# 5571293 Glycerol-3-phosphate dehydrogenase in Aedes aegypti

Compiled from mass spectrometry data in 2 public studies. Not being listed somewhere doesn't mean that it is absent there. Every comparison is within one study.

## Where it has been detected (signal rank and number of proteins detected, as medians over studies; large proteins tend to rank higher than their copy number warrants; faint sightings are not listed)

embryo (Aedes aegypti with Wolbachia pipientis); no. 23 of 1000 (1 study)
adult female; no. 160 of 450 (1 study)
testis (Aedes aegypti with Wolbachia pipientis); no. 430 of 2400 (1 study)
larva; no. 530 of 860 (1 study)

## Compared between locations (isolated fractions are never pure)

Aedes aegypti | early embryo vs testis | 4.8-fold higher (n=3)